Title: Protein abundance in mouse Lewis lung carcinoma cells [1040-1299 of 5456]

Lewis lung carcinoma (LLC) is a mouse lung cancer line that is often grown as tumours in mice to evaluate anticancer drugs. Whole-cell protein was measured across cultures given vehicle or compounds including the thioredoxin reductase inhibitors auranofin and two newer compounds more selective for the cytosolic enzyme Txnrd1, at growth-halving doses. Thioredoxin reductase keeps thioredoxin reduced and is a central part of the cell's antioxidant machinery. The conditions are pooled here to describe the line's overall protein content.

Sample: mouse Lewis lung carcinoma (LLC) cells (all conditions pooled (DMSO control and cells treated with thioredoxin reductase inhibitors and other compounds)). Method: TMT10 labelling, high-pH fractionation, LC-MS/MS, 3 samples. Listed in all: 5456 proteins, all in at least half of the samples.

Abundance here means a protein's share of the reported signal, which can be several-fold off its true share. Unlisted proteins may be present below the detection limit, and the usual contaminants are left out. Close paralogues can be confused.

rank,gene name,name,abundance (%)
1040,Eif2b3,Translation initiation factor eIF2B subunit gamma,0.027
1041,Supt6h,Transcription elongation factor SPT6,0.027
1042,Cox4i1,"Cytochrome c oxidase subunit 4 isoform 1, mitochondrial",0.027
1043,Gbf1,Golgi-specific brefeldin A-resistance guanine nucleotide exchange factor 1,0.027
1044,Prpf3,U4/U6 small nuclear ribonucleoprotein Prp3,0.027
1045,Swap70,Switch-associated protein 70,0.027
1046,Sarnp,SAP domain-containing ribonucleoprotein,0.027
1047,Stub1,E3 ubiquitin-protein ligase CHIP,0.027
1048,Zc3h11a,Zinc finger CCCH domain-containing protein 11A,0.027
1049,Ncaph,Condensin complex subunit 2,0.027
1050,Twf1,Twinfilin-1,0.027
1051,Pals2,Protein PALS2,0.027
1052,Mogs,Mannosyl-oligosaccharide glucosidase,0.027
1053,Snrpb2,U2 small nuclear ribonucleoprotein B'',0.027
1054,Pdhb,"Pyruvate dehydrogenase E1 component subunit beta, mitochondrial",0.027
1055,Vapb,Vesicle-associated membrane protein-associated protein B,0.027
1056,Rab10,Ras-related protein Rab-10,0.027
1057,Igf2bp1,Insulin-like growth factor 2 mRNA-binding protein 1,0.027
1058,Oat,"Ornithine aminotransferase, mitochondrial",0.027
1059,Wdr5,WD repeat-containing protein 5,0.027
1060,Ncapg,"Non-SMC condensin I complex, subunit G",0.027
1061,Dock9,Dedicator of cytokinesis protein 9,0.027
1062,Rpl36a,Large ribosomal subunit protein eL42,0.027
1063,H1-1,Histone H1.1,0.026
1064,Mrps22,Small ribosomal subunit protein mS22,0.026
1065,Ptpn23,Tyrosine-protein phosphatase non-receptor type 23,0.026
1066,Atp6v1e1,V-type proton ATPase subunit E 1,0.026
1067,Pml,Protein PML,0.026
1068,Map2k3,Dual specificity mitogen-activated protein kinase kinase 3,0.026
1069,Ankfy1,Rabankyrin-5,0.026
1070,Dctn2,Dynactin subunit 2,0.026
1071,Xpo7,Exportin-7,0.026
1072,Casp8,Caspase-8,0.026
1073,Acsl4,Long-chain-fatty-acid--CoA ligase 4,0.026
1074,Fermt2,Fermitin family homolog 2,0.026
1075,Clip2,CAP-Gly domain-containing linker protein 2,0.026
1076,Camk2d,Calcium/calmodulin-dependent protein kinase type II subunit delta,0.026
1077,Flot1,Flotillin-1,0.026
1078,Etfdh,"Electron transfer flavoprotein-ubiquinone oxidoreductase, mitochondrial",0.026
1079,Nup50,Nuclear pore complex protein Nup50,0.026
1080,Pmpcb,Mitochondrial-processing peptidase subunit beta,0.026
1081,Rab18,Ras-related protein Rab-18,0.026
1082,Cebpz,CCAAT/enhancer-binding protein zeta,0.026
1083,Sf1,Splicing factor 1,0.026
1084,Cdc40,Pre-mRNA-processing factor 17,0.026
1085,Ahcyl2,Adenosylhomocysteinase,0.026
1086,Erp29,Endoplasmic reticulum resident protein 29,0.026
1087,Cstf3,Cleavage stimulation factor subunit 3,0.026
1088,Cpsf1,Cleavage and polyadenylation specificity factor subunit 1,0.026
1089,Psmd14,26S proteasome non-ATPase regulatory subunit 14,0.026
1090,Ppp5c,Serine/threonine-protein phosphatase 5,0.026
1091,Sltm,SAFB-like transcription modulator,0.026
1092,Atp13a1,Endoplasmic reticulum transmembrane helix translocase,0.026
1093,Ddx56,Probable ATP-dependent RNA helicase DDX56,0.026
1094,Pus7,Pseudouridylate synthase 7 homolog,0.026
1095,Ppp6r3,Serine/threonine-protein phosphatase 6 regulatory subunit 3,0.026
1096,Tnpo3,Transportin-3,0.026
1097,Srsf7,Serine/arginine-rich splicing factor 7,0.026
1098,Oga,Protein O-GlcNAcase,0.026
1099,Actr1b,Beta-centractin,0.026
1100,Sgta,Small glutamine-rich tetratricopeptide repeat-containing protein alpha,0.026
1101,Rab2a,Ras-related protein Rab-2A,0.026
1102,Ddx47,Probable ATP-dependent RNA helicase DDX47,0.026
1103,Trip13,Pachytene checkpoint protein 2 homolog,0.026
1104,Gnai2,Guanine nucleotide-binding protein G(i) subunit alpha-2,0.026
1105,Bclaf1,Bcl-2-associated transcription factor 1,0.026
1106,Thumpd3,tRNA (guanine(6)-N(2))-methyltransferase THUMP3,0.026
1107,Cavin2,Caveolae-associated protein 2,0.026
1108,Rad23b,UV excision repair protein RAD23 homolog B,0.026
1109,Pfkm,"ATP-dependent 6-phosphofructokinase, muscle type",0.026
1110,Arpc2,Actin-related protein 2/3 complex subunit 2,0.026
1111,Metap2,Methionine aminopeptidase 2,0.026
1112,Pop1,"Processing of precursor 1, ribonuclease P/MRP family, (S. cerevisiae)",0.026
1113,Acot7,Cytosolic acyl coenzyme A thioester hydrolase,0.026
1114,Tbc1d15,TBC1 domain family member 15,0.026
1115,Nup107,Nuclear pore complex protein Nup107,0.025
1116,Papss1,Bifunctional 3'-phosphoadenosine 5'-phosphosulfate synthase 1,0.025
1117,Atl3,Atlastin-3,0.025
1118,Rplp2,Large ribosomal subunit protein P2,0.025
1119,Bub3,Mitotic checkpoint protein BUB3,0.025
1120,Afg2a,ATPase family gene 2 protein homolog A,0.025
1121,Prkca,Protein kinase C alpha type,0.025
1122,Arhgef1,Rho guanine nucleotide exchange factor 1,0.025
1123,Nudcd1,NudC domain-containing protein 1,0.025
1124,Eps15l1,Epidermal growth factor receptor substrate 15-like 1,0.025
1125,Myo5a,Unconventional myosin-Va,0.025
1126,Polr1b,DNA-directed RNA polymerase I subunit RPA2,0.025
1127,Surf6,Surfeit locus protein 6,0.025
1128,Sap18,Histone deacetylase complex subunit SAP18,0.025
1129,Tpm3-rs7,"Tropomyosin 3, related sequence 7",0.025
1130,Fen1,Flap endonuclease 1,0.025
1131,Cpsf6,Cleavage and polyadenylation specificity factor subunit 6,0.025
1132,Chmp4b,Charged multivesicular body protein 4b,0.025
1133,Rcc1,Regulator of chromosome condensation,0.025
1134,Ago2,Protein argonaute-2,0.025
1135,Fkbp10,Peptidyl-prolyl cis-trans isomerase FKBP10,0.025
1136,Nop14,Nucleolar protein 14,0.025
1137,Prkar1a,cAMP-dependent protein kinase type I-alpha regulatory subunit,0.025
1138,Nap1l1,Nucleosome assembly protein 1-like 1,0.025
1139,Cbx3,Chromobox protein homolog 3,0.025
1140,Ccdc47,PAT complex subunit CCDC47,0.025
1141,Igf2bp3,Insulin-like growth factor 2 mRNA-binding protein 3,0.025
1142,Ddx54,ATP-dependent RNA helicase DDX54,0.025
1143,Mrps5,Small ribosomal subunit protein uS5m,0.025
1144,Scyl1,N-terminal kinase-like protein,0.025
1145,Agk,"Acylglycerol kinase, mitochondrial",0.025
1146,Arfip1,Arfaptin-1,0.025
1147,Nploc4,Nuclear protein localization protein 4 homolog,0.025
1148,Myg1,MYG1 exonuclease,0.025
1149,Cdk11b,Cyclin-dependent kinase 11B,0.025
1150,Drg2,Developmentally-regulated GTP-binding protein 2,0.025
1151,Stk3,Serine/threonine-protein kinase 3,0.025
1152,Magoh,Protein mago nashi homolog,0.025
1153,Actl6a,Actin-like protein 6A,0.025
1154,Sms,Spermine synthase,0.025
1155,Ranbp1,Ran-specific GTPase-activating protein,0.025
1156,Sec23a,Protein transport protein Sec23A,0.025
1157,Hmgcl,"Hydroxymethylglutaryl-CoA lyase, mitochondrial",0.025
1158,Rpl29,Large ribosomal subunit protein eL29,0.025
1159,Nid1,Nidogen-1,0.025
1160,Dennd4c,DENN domain-containing protein 4C,0.025
1161,Rab14,Ras-related protein Rab-14,0.025
1162,Zpr1,Zinc finger protein ZPR1,0.025
1163,Hspa1b,Heat shock 70 kDa protein 1B,0.025
1164,Tbrg4,FAST kinase domain-containing protein 4,0.025
1165,Ube2m,NEDD8-conjugating enzyme Ubc12,0.025
1166,Lrrc47,Leucine-rich repeat-containing protein 47,0.024
1167,Dhx29,ATP-dependent RNA helicase DHX29,0.024
1168,Stmn1,Stathmin,0.024
1169,Manf,Mesencephalic astrocyte-derived neurotrophic factor,0.024
1170,Syne3,Nesprin-3,0.024
1171,Ak1,Adenylate kinase isoenzyme 1,0.024
1172,Dnaja1,DnaJ homolog subfamily A member 1,0.024
1173,Celf1,CUGBP Elav-like family member 1,0.024
1174,Pak1ip1,p21-activated protein kinase-interacting protein 1,0.024
1175,Birc6,Dual E2 ubiquitin-conjugating enzyme/E3 ubiquitin-protein ligase BIRC6,0.024
1176,Man2a1,Alpha-mannosidase 2,0.024
1177,Mrps9,Small ribosomal subunit protein uS9m,0.024
1178,Cyrib,CYFIP-related Rac1 interactor B,0.024
1179,Ndufa4,Cytochrome c oxidase subunit NDUFA4,0.024
1180,Ctnnd1,Catenin delta-1,0.024
1181,Ube3a,Ubiquitin-protein ligase E3A,0.024
1182,Ppig,Peptidyl-prolyl cis-trans isomerase G,0.024
1183,Xrcc5,X-ray repair cross-complementing protein 5,0.024
1184,Heatr3,HEAT repeat-containing protein 3,0.024
1185,Hibch,"3-hydroxyisobutyryl-CoA hydrolase, mitochondrial",0.024
1186,Bpnt1,"3'(2'),5'-bisphosphate nucleotidase 1",0.024
1187,Tomm34,Mitochondrial import receptor subunit TOM34,0.024
1188,Cycs,"Cytochrome c, somatic",0.024
1189,Sfxn1,Sideroflexin-1,0.024
1190,Gigyf2,GRB10-interacting GYF protein 2,0.024
1191,Metap1,Methionine aminopeptidase 1,0.024
1192,U2af1,Splicing factor U2AF 35 kDa subunit,0.024
1193,Vps4b,Vacuolar protein sorting-associated protein 4B,0.024
1194,H1-4,Histone H1.4,0.024
1195,Lman2,Vesicular integral-membrane protein VIP36,0.024
1196,Mlec,Malectin,0.024
1197,Mtarc2,Mitochondrial amidoxime reducing component 2,0.024
1198,Tubb6,Tubulin beta-6 chain,0.024
1199,Gsr,"Glutathione reductase, mitochondrial",0.024
1200,Ak3,"GTP:AMP phosphotransferase AK3, mitochondrial",0.024
1201,Ube2z,Ubiquitin-conjugating enzyme E2 Z,0.024
1202,Larp7,La-related protein 7,0.024
1203,Prrc2a,Protein PRRC2A,0.024
1204,Eml4,Echinoderm microtubule-associated protein-like 4,0.024
1205,Vcpip1,Deubiquitinating protein VCPIP1,0.024
1206,Cul4a,Cullin-4A,0.024
1207,Rap1gds1,Rap1 GTPase-GDP dissociation stimulator 1,0.024
1208,Hnrnpul1,Heterogeneous nuclear ribonucleoprotein U-like protein 1,0.024
1209,Dnm1,Dynamin-1,0.024
1210,Poldip3,Polymerase delta-interacting protein 3,0.024
1211,Cops5,COP9 signalosome complex subunit 5,0.024
1212,Cherp,Calcium homeostasis endoplasmic reticulum protein,0.024
1213,Sbds,Ribosome maturation protein SBDS,0.024
1214,Rbm19,Probable RNA-binding protein 19,0.024
1215,Washc5,WASH complex subunit 5,0.024
1216,Psmd7,26S proteasome non-ATPase regulatory subunit 7,0.024
1217,Plod2,"Procollagen-lysine,2-oxoglutarate 5-dioxygenase 2",0.023
1218,Rabgap1,Rab GTPase-activating protein 1,0.023
1219,Prpsap1,Phosphoribosyl pyrophosphate synthase-associated protein 1,0.023
1220,Ube2v2,Ubiquitin-conjugating enzyme E2 variant 2,0.023
1221,Psma2,Proteasome subunit alpha type-2,0.023
1222,Sod1,Superoxide dismutase [Cu-Zn],0.023
1223,Ilk,Scaffold protein ILK,0.023
1224,Psmb7,Proteasome subunit beta type-7,0.023
1225,Las1l,Ribosomal biogenesis protein LAS1L,0.023
1226,Clint1,Clathrin interactor 1,0.023
1227,Akt1,RAC-alpha serine/threonine-protein kinase,0.023
1228,P10404,MLV-related proviral Env polyprotein,0.023
1229,Rbm17,Splicing factor 45,0.023
1230,Mrpl11,Large ribosomal subunit protein uL11m,0.023
1231,Ldah,Lipid droplet-associated hydrolase,0.023
1232,Cab39,Calcium-binding protein 39,0.023
1233,Rps20,Small ribosomal subunit protein uS10,0.023
1234,Alad,Delta-aminolevulinic acid dehydratase,0.023
1235,Skic8,Superkiller complex protein 8,0.023
1236,Cand2,Cullin-associated NEDD8-dissociated protein 2,0.023
1237,Noc3l,Nucleolar complex protein 3 homolog,0.023
1238,Hbs1l,HBS1-like protein,0.023
1239,Mrps35,Small ribosomal subunit protein mS35,0.023
1240,Sacm1l,Phosphatidylinositol-3-phosphatase SAC1,0.023
1241,Pdap1,28 kDa heat- and acid-stable phosphoprotein,0.023
1242,Apex1,DNA repair nuclease/redox regulator APEX1,0.023
1243,Xrn1,5'-3' exoribonuclease 1,0.023
1244,Rrs1,Ribosome biogenesis regulatory protein homolog,0.023
1245,Gdi1,Rab GDP dissociation inhibitor alpha,0.023
1246,Stt3b,Dolichyl-diphosphooligosaccharide--protein glycosyltransferase subunit STT3B,0.023
1247,Brd4,Bromodomain-containing protein 4,0.023
1248,Csnk2a1,Casein kinase II subunit alpha,0.023
1249,Crabp1,Cellular retinoic acid-binding protein 1,0.023
1250,Plpbp,Pyridoxal phosphate homeostasis protein,0.023
1251,Erp44,Endoplasmic reticulum resident protein 44,0.023
1252,Rtf1,RNA polymerase-associated protein RTF1 homolog,0.023
1253,Pdcd4,Programmed cell death protein 4,0.023
1254,Nap1l4,Nucleosome assembly protein 1-like 4,0.023
1255,Ufl1,E3 UFM1-protein ligase 1,0.023
1256,Ppat,Amidophosphoribosyltransferase,0.023
1257,Wdr18,WD repeat-containing protein 18,0.023
1258,Ppan,Suppressor of SWI4 1 homolog,0.023
1259,Srrm1,Serine/arginine repetitive matrix protein 1,0.023
1260,Hdac2,Histone deacetylase 2,0.023
1261,Cbx1,Chromobox protein homolog 1,0.023
1262,Mia2,MIA SH3 domain ER export factor 2,0.023
1263,Kifc5b,Kinesin-like protein,0.022
1264,Eps15,Epidermal growth factor receptor substrate 15,0.022
1265,Zc3hav1,Zinc finger CCCH-type antiviral protein 1,0.022
1266,Ube4b,Ubiquitin conjugation factor E4 B,0.022
1267,Elob,Elongin-B,0.022
1268,Cpt2,"Carnitine O-palmitoyltransferase 2, mitochondrial",0.022
1269,Mrpl41,Large ribosomal subunit protein mL41,0.022
1270,Clta,Clathrin light chain A,0.022
1271,Cnbp,CCHC-type zinc finger nucleic acid binding protein,0.022
1272,Glyr1,Cytokine-like nuclear factor N-PAC,0.022
1273,Fkbp9,Peptidyl-prolyl cis-trans isomerase FKBP9,0.022
1274,Ebna1bp2,Probable rRNA-processing protein EBP2,0.022
1275,Glb1,Beta-galactosidase,0.022
1276,Ptpn11,Tyrosine-protein phosphatase non-receptor type 11,0.022
1277,Dync1i2,Cytoplasmic dynein 1 intermediate chain 2,0.022
1278,Ttc27,Tetratricopeptide repeat protein 27,0.022
1279,Tex10,Testis-expressed protein 10,0.022
1280,Sec16a,Protein transport protein Sec16A,0.022
1281,Eci2,Enoyl-CoA delta isomerase 2,0.022
1282,Lsg1,Large subunit GTPase 1 homolog,0.022
1283,Larp4,La-related protein 4,0.022
1284,Arhgap18,Rho GTPase-activating protein 18,0.022
1285,Ppme1,Protein phosphatase methylesterase 1,0.022
1286,Ccdc93,Coiled-coil domain-containing protein 93,0.022
1287,Capns1,Calpain small subunit 1,0.022
1288,Elp3,Elongator complex protein 3,0.022
1289,Sec22b,Vesicle-trafficking protein SEC22b,0.022
1290,S100a4,Protein S100-A4,0.022
1291,Rasa1,Ras GTPase-activating protein 1,0.022
1292,Ilkap,Integrin-linked kinase-associated serine/threonine phosphatase 2C,0.022
1293,Mms19,MMS19 nucleotide excision repair protein homolog,0.022
1294,Cep55,Centrosomal protein of 55 kDa,0.022
1295,S100a6,Protein S100-A6,0.022
1296,Myo9b,Unconventional myosin-IXb,0.022
1297,Rps21,Small ribosomal subunit protein eS21,0.022
1298,Chordc1,Cysteine and histidine-rich domain-containing protein 1,0.022
1299,Rpap3,RNA polymerase II-associated protein 3,0.022